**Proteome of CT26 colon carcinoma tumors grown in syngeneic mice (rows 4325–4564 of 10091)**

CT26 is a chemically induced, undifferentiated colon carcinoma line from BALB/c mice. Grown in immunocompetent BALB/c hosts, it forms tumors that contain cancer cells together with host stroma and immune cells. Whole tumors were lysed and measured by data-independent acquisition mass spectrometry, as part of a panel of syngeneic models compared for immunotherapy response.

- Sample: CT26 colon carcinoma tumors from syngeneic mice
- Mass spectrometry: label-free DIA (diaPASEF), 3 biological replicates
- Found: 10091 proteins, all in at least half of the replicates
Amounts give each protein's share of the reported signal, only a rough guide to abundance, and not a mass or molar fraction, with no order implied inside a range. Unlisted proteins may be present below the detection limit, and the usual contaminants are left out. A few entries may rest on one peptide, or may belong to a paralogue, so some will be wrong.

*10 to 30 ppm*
- Abhd10 (Palmitoyl-protein thioesterase ABHD10, mitochondrial)
- Agfg2 (Arf-GAP domain and FG repeat-containing protein 2)
- Alg14 (UDP-N-acetylglucosamine transferase subunit ALG14)
- Ampd3 (AMP deaminase 3)
- Aplp2 (Amyloid beta precursor like protein 2)
- Arfgap3 (ADP-ribosylation factor GTPase-activating protein 3)
- Arid1a (AT-rich interactive domain-containing protein 1A)
- Asf1a (Histone chaperone ASF1A)
- Aspscr1 (Tether containing UBX domain for GLUT4)
- Atg16l1 (Autophagy-related protein 16-1)
- Atm (Serine-protein kinase ATM)
- Atp11a (Phospholipid-transporting ATPase IH)
- Atp2c1 (Calcium-transporting ATPase type 2C member 1)
- Atrx (Transcriptional regulator ATRX)
- B3gat3 (Galactosylgalactosylxylosylprotein 3-beta-glucuronosyltransferase 3)
- B4galt1 (Beta-1,4-galactosyltransferase 1)
- Bcl10 (B-cell lymphoma/leukemia 10)
- Bloc1s4 (Biogenesis of lysosome-related organelles complex 1 subunit 4)
- Bloc1s5 (Biogenesis of lysosome-related organelles complex 1 subunit 5)
- Borcs5 (BLOC-1-related complex subunit 5)
- Brat1 (Integrator complex assembly factor BRAT1)
- Brd2 (Bromodomain-containing protein 2)
- C5ar1 (C5a anaphylatoxin chemotactic receptor 1)
- Ca1 (Carbonic anhydrase 1)
- Cab39l (Calcium-binding protein 39-like)
- Cant1 (Soluble calcium-activated nucleotidase 1)
- Carnmt1 (Carnosine N-methyltransferase)
- Cbl (E3 ubiquitin-protein ligase CBL)
- Cc2d1a (Coiled-coil and C2 domain-containing protein 1A)
- Cc2d1b (Coiled-coil and C2 domain-containing protein 1B)
- Ccdc12 (Coiled-coil domain-containing protein 12)
- Ccdc25 (Coiled-coil domain-containing protein 25)
- Ccz1 (Vacuolar fusion protein CCZ1 homolog)
- Cd1d1 (Antigen-presenting glycoprotein CD1d1)
- Cd274 (Programmed cell death 1 ligand 1)
- Cdkn2aipnl (CDKN2AIP N-terminal-like protein)
- Cetn3 (Centrin-3)
- Cfap58 (Cilia- and flagella-associated protein 58)
- Chd2 (Chromodomain-helicase-DNA-binding protein 2)
- Chm (Rab proteins geranylgeranyltransferase component A 1)
- Chmp2b (Charged multivesicular body protein 2b)
- Chtf18 (Chromosome transmission fidelity protein 18 homolog)
- Chuk (Inhibitor of nuclear factor kappa-B kinase subunit alpha)
- Cnot2 (CCR4-NOT transcription complex subunit 2)
- Cnpy3 (Protein canopy homolog 3)
- Cnst (Consortin)
- Cog3 (Conserved oligomeric Golgi complex subunit 3)
- Col11a1 (Collagen alpha-1(XI) chain)
- Commd9 (COMM domain-containing protein 9)
- Cox15 (Heme A synthase COX15)
- Crbn (Protein cereblon)
- Csgalnact2 (Chondroitin sulfate N-acetylgalactosaminyltransferase 2)
- Cwc22 (Pre-mRNA-splicing factor CWC22 homolog)
- Cyp2d11 (Cytochrome P450 2D11)
- Dgat1 (Diacylglycerol O-acyltransferase 1)
- Diablo (Diablo IAP-binding mitochondrial protein)
- Dpcd (Protein DPCD)
- Dph2 (2-(3-amino-3-carboxypropyl)histidine synthase subunit 2)
- Ecm1 (Extracellular matrix protein 1)
- Efnb2 (Ephrin-B2)
- Egln1 (Egl nine homolog 1)
- Ehmt2 (Histone-lysine N-methyltransferase EHMT2)
- Eif2b2 (Translation initiation factor eIF2B subunit beta)
- Eif2b4 (Translation initiation factor eIF2B subunit delta)
- Epb41l3 (Band 4.1-like protein 3)
- Eri3 (ERI1 exoribonuclease 3)
- Errfi1 (ERBB receptor feedback inhibitor 1)
- Exoc5 (Exocyst complex component 5)
- Fam120c (Constitutive coactivator of PPAR-gamma-like protein 2)
- Fbxo4 (F-box only protein 4)
- Gale (UDP-glucose 4-epimerase)
- Gan (Gigaxonin)
- Gla (Alpha-galactosidase A)
- Glipr1 (Glioma pathogenesis-related protein 1)
- Gm2a (Ganglioside GM2 activator)
- Gnl2 (Nucleolar GTP-binding protein 2)
- Gpr89 (Golgi pH regulator)
- Gtpbp3 (5-taurinomethyluridine-[tRNA] synthase subunit GTPB3, mitochondrial)
- H2-K1 (H-2 class I histocompatibility antigen, K-B alpha chain)
- Heatr6 (HEAT repeat-containing protein 6)
- Hectd3 (E3 ubiquitin-protein ligase HECTD3)
- Hemk2 (Methyltransferase HEMK2)
- Hipk2 (Homeodomain-interacting protein kinase 2)
- Hmmr (Hyaluronan mediated motility receptor)
- Hsdl2 (Hydroxysteroid dehydrogenase-like protein 2)
- Hyi (Putative hydroxypyruvate isomerase)
- Igkv6-17 (Immunoglobulin kappa chain variable 6-17)
- Il1rap (Interleukin-1 receptor accessory protein)
- Il1rl1 (Interleukin-1 receptor-like 1)
- Ints7 (Integrator complex subunit 7)
- Isyna1 (Inositol-3-phosphate synthase 1)
- Itfg1 (T-cell immunomodulatory protein)
- Itih1 (Inter-alpha-trypsin inhibitor heavy chain H1)
- Itpr2 (Inositol 1,4,5-trisphosphate-gated calcium channel ITPR2)
- Itprip (Inositol 1,4,5-trisphosphate receptor-interacting protein)
- Kdm3b (Lysine-specific demethylase 3B)
- Leo1 (RNA polymerase-associated protein LEO1)
- Lhfpl6 (LHFPL tetraspan subfamily member 6 protein)
- Lin7a (Protein lin-7 homolog A)
- Llgl1 (Lethal(2) giant larvae protein homolog 1)
- Maff (Transcription factor MafF)
- Maip1 (m-AAA protease-interacting protein 1, mitochondrial)
- Map3k2 (Mitogen-activated protein kinase kinase kinase 2)
- Map3k20 (Mitogen-activated protein kinase kinase kinase 20)
- Mapk9 (Mitogen-activated protein kinase 9)
- Mars2 (Methionine--tRNA ligase, mitochondrial)
- Marveld1 (MARVEL domain-containing protein 1)
- Mcur1 (Mitochondrial calcium uniporter regulator 1)
- Mdc1 (Mediator of DNA damage checkpoint protein 1)
- Mecp2 (Methyl-CpG-binding protein 2)
- Med16 (Mediator of RNA polymerase II transcription subunit 16)
- Med30 (Mediator of RNA polymerase II transcription subunit 30)
- Mgme1 (Mitochondrial genome maintenance exonuclease 1)
- Mios (GATOR2 complex protein MIOS)
- Mitd1 (MIT domain-containing protein 1)
- Mkln1 (Muskelin)
- Mtmr3 (Phosphatidylinositol-3,5-bisphosphate 3-phosphatase MTMR3)
- Mtx2 (Metaxin-2)
- Nbn (Nibrin)
- Ncaph2 (Condensin-2 complex subunit H2)
- Ndufa1 (NADH dehydrogenase [ubiquinone] 1 alpha subcomplex subunit 1)
- Nlrx1 (NLR family member X1)
- Nme3 (Nucleoside diphosphate kinase 3)
- Nol8 (Nucleolar protein 8)
- Nop9 (Nucleolar protein 9)
- Nosip (Nitric oxide synthase-interacting protein)
- Nubpl (Iron-sulfur cluster transfer protein NUBPL)
- Nxt2 (NTF2-related export protein 2)
- Oas3 (2'-5'-oligoadenylate synthase 3)
- Ogn (Mimecan)
- Orc3 (Origin recognition complex subunit 3)
- P18528 (Ig heavy chain V region 6.96)
- Pacsin3 (Protein kinase C and casein kinase II substrate protein 3)
- Parl (Presenilin-associated rhomboid-like protein, mitochondrial)
- Parp12 (Protein mono-ADP-ribosyltransferase PARP12)
- Parp3 (Protein mono-ADP-ribosyltransferase PARP3)
- Pcdh19 (Protocadherin-19)
- Pde6d (Retinal rod rhodopsin-sensitive cGMP 3',5'-cyclic phosphodiesterase subunit delta)
- Pex3 (Peroxisomal biogenesis factor 3)
- Pias2 (E3 SUMO-protein ligase PIAS2)
- Pik3c3 (Phosphatidylinositol 3-kinase catalytic subunit type 3)
- Pisd (Phosphatidylserine decarboxylase proenzyme, mitochondrial)
- Plcg2 (1-phosphatidylinositol 4,5-bisphosphate phosphodiesterase gamma-2)
- Plk1 (Serine/threonine-protein kinase PLK1)
- Pnpla8 (Calcium-independent phospholipase A2-gamma)
- Pole2 (DNA polymerase epsilon subunit 2)
- Pop7 (Ribonuclease P protein subunit p20)
- Ppp1r10 (Serine/threonine-protein phosphatase 1 regulatory subunit 10)
- Ppp4r2 (Serine/threonine-protein phosphatase 4 regulatory subunit 2)
- Ppp4r3b (Serine/threonine-protein phosphatase 4 regulatory subunit 3B)
- Ppt2 (Lysosomal thioesterase PPT2)
- Prkar2a (cAMP-dependent protein kinase type II-alpha regulatory subunit)
- Prune1 (Exopolyphosphatase PRUNE1)
- Ptpmt1 (Phosphatidylglycerophosphatase and protein-tyrosine phosphatase 1)
- Qrsl1 (Glutamyl-tRNA(Gln) amidotransferase subunit A, mitochondrial)
- Rab11fip5 (Rab11 family-interacting protein 5)
- Rabep1 (Rab GTPase-binding effector protein 1)
- Rabl3 (Rab-like protein 3)
- Raf1 (RAF proto-oncogene serine/threonine-protein kinase)
- Ralgapb (Ral GTPase-activating protein subunit beta)
- Rcor1 (REST corepressor 1)
- Relb (Transcription factor RelB)
- Rfk (Riboflavin kinase)
- Rft1 (Man(5)GlcNAc(2)-PP-dolichol translocation protein RFT1)
- Rfx1 (MHC class II regulatory factor RFX1)
- Ric1 (Guanine nucleotide exchange factor subunit RIC1)
- Ripk3 (Receptor-interacting serine/threonine-protein kinase 3)
- Ripor1 (Rho family-interacting cell polarization regulator 1)
- Rmc1 (Regulator of MON1-CCZ1 complex)
- Rnf123 (E3 ubiquitin-protein ligase RNF123)
- Rnf7 (RING-box protein 2)
- Robo1 (Roundabout homolog 1)
- Rpf1 (Ribosome production factor 1)
- Rprd2 (Regulation of nuclear pre-mRNA domain-containing protein 2)
- Rrp15 (RRP15-like protein)
- Rrp8 (Ribosomal RNA-processing protein 8)
- Runx2 (Runt-related transcription factor 2)
- Saraf (Store-operated calcium entry-associated regulatory factor)
- Scaf4 (SR-related and CTD-associated factor 4)
- Scd2 (Stearoyl-CoA desaturase 2)
- Scfd2 (Sec1 family domain-containing protein 2)
- Shc3 (SHC-transforming protein 3)
- Slc11a2 (Natural resistance-associated macrophage protein 2)
- Slc14a1 (Urea transporter 1)
- Slc30a1 (Proton-coupled zinc antiporter SLC30A1)
- Slc35f6 (Solute carrier family 35 member F6)
- Slc39a14 (Metal cation symporter ZIP14)
- Smg8 (Nonsense-mediated mRNA decay factor SMG8)
- Smpdl3b (Acid sphingomyelinase-like phosphodiesterase 3b)
- Sos1 (Son of sevenless homolog 1)
- Spart (Spartin)
- Spata9 (Spermatogenesis-associated protein 9)
- Syne1 (Nesprin-1)
- Tacc3 (Transforming acidic coiled-coil-containing protein 3)
- Taf5 (Transcription initiation factor TFIID subunit 5)
- Taok1 (Serine/threonine-protein kinase TAO1)
- Tbc1d9b (TBC1 domain family member 9B)
- Tbce (Tubulin-specific chaperone E)
- Tbk1 (Serine/threonine-protein kinase TBK1)
- Tekt4 (Tektin-4)
- Thtpa (Thiamine-triphosphatase)
- Timm10b (Mitochondrial import inner membrane translocase subunit Tim10 B)
- Timm17a (Mitochondrial import inner membrane translocase subunit Tim17-A)
- Tinf2 (TERF1-interacting nuclear factor 2)
- Tle1 (Transducin-like enhancer protein 1)
- Tmcc2 (Transmembrane and coiled-coil domains protein 2)
- Tmem123 (Porimin)
- Tmem138 (Transmembrane protein 138)
- Tmem230 (Transmembrane protein 230)
- Tmem237 (Transmembrane protein 237)
- Tmem254 (Transmembrane protein 254)
- Tmub1 (Transmembrane and ubiquitin-like domain-containing protein 1)
- Tnfaip8 (Tumor necrosis factor alpha-induced protein 8)
- Tns3 (Tensin-3)
- Tomm40l (Mitochondrial import receptor subunit TOM40B)
- Top3b (DNA topoisomerase 3-beta-1)
- Tprg1l (Tumor protein p63-regulated gene 1-like protein)
- Tpst2 (Protein-tyrosine sulfotransferase 2)
- Trappc11 (Trafficking protein particle complex subunit 11)
- Trappc13 (Trafficking protein particle complex subunit 13)
- Trappc2l (Trafficking protein particle complex subunit 2-like protein)
- Trim59 (Tripartite motif-containing protein 59)
- Trmt5 (tRNA (guanine(37)-N(1))-methyltransferase)
- Tssc4 (U5 small nuclear ribonucleoprotein TSSC4)
- Ttpal (Alpha-tocopherol transfer protein-like)
- Tuba8 (Tubulin alpha-8 chain)
- Ubr1 (E3 ubiquitin-protein ligase UBR1)
- Upf2 (Regulator of nonsense transcripts 2)
- Usp24 (Ubiquitin carboxyl-terminal hydrolase 24)
- Usp40 (Ubiquitin carboxyl-terminal hydrolase 40)
- Utp14a (U3 small nucleolar RNA-associated protein 14 homolog A)
- Uxt (Protein UXT)
- Vars2 (Valine--tRNA ligase, mitochondrial)
- Vps18 (Vacuolar protein sorting-associated protein 18 homolog)
- Wasl (Actin nucleation-promoting factor WASL)
- Wdfy2 (WD repeat and FYVE domain-containing protein 2)
- Ypel5 (Protein yippee-like 5)
- Znf326 (DBIRD complex subunit ZNF326)
- Znf638 (Zinc finger protein 638)
- Znhit6 (Box C/D snoRNA protein 1)